# Gallus gallus FMO4 – Proline rich coiled-coil 2C [A0A8V0YP40]

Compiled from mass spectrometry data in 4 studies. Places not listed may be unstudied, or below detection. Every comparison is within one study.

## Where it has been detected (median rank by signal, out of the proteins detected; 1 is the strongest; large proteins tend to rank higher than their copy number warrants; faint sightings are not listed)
  embryonic fibroblasts: rank 400 of 2300 (1 study)
  DT40 cells: rank 720 of 4100 (1 study)
  brain: rank 1500 of 6300 (1 study)
  liver: rank 2000 of 5300 (1 study)

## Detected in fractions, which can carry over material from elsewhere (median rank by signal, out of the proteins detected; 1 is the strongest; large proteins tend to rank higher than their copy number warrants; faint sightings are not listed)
  DT40 cells, chromatin: rank 1300 of 4200 (1 study)